Canis lupus EIF2S2 Eukaryotic translation initiation factor 2 subunit beta

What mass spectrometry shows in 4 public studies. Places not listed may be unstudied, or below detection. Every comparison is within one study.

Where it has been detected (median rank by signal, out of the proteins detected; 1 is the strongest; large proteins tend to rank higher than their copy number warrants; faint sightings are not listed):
endothelial colony-forming cells [#760 of 7200 (1 study)]
SI-6 cells (Canis lupus familiaris with Influenza A virus) [#790 of 1300 (1 study)]
MDCK cells (Canis lupus familiaris with Influenza A virus) [#880 of 1300 (1 study)]
mammary tumor [#1100 of 2000 (1 study)]

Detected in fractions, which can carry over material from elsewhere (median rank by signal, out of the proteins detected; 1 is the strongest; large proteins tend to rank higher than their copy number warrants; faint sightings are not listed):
dog uterine stromal cells, extracellular vesicles [#520 of 2200 (1 study)]